== Toxoplasma gondii TGGT1_250770 (RNA helicase) ==

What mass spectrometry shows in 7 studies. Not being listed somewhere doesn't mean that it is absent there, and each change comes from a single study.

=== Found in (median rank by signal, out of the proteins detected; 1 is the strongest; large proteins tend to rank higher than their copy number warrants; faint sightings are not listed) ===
- tachyzoites | #28 of 4400 (3 studies, 23 to 44)
- cultured cells | #23 of 2600 (1 study)

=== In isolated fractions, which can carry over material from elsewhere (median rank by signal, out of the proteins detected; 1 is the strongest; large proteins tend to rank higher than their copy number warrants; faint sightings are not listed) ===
- tachyzoites, cytoskeleton | #92 of 980 (1 study)
- tachyzoites, secreted proteins | #130 of 610 (1 study)

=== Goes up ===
- cultured human cells; Toxoplasma gondii infection vs uninfected: quantified only in infected (n=6)